**Pseudomonas aeruginosa mqo1, Probable malate:quinone oxidoreductase 1**

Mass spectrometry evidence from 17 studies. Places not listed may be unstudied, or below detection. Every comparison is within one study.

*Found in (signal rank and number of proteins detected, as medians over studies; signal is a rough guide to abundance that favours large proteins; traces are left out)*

  cultured cells (Pseudomonas aeruginosa with Pseudomonas phage WCHPA-P1) — rank 160 of 3400 (1 study)
  cultured cells (Pseudomonas aeruginosa with Pseudomonas phage phiKZ) — rank 330 of 3000 (2 studies, 250 to 410)
  intracellular in epithelial cells (Pseudomonas aeruginosa with Homo sapiens) — rank 700 of 4200 (1 study)
  cultured cells — rank 670 of 2800 (11 studies, middle half 410 to 910)

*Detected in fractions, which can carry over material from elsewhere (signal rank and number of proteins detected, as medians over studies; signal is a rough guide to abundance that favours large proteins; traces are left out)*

  cultured cells, membranes — rank 210 of 3600 (1 study)
  cultured cells, extracellular vesicles — rank 320 of 1500 (2 studies, 160 to 490)
  cultured cells, soluble fraction — rank 440 of 2200 (1 study)

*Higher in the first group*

  carbenicillin (4 h) vs untreated 4 h control [Pseudomonas aeruginosa clinical isolate LESB58 grown in cation-adjusted Mueller-Hinton broth]: 1.9× (n=4)

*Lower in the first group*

  10 µM D3 vs DMSO [Pseudomonas aeruginosa PAO1 cells]: 1.6× (n=4)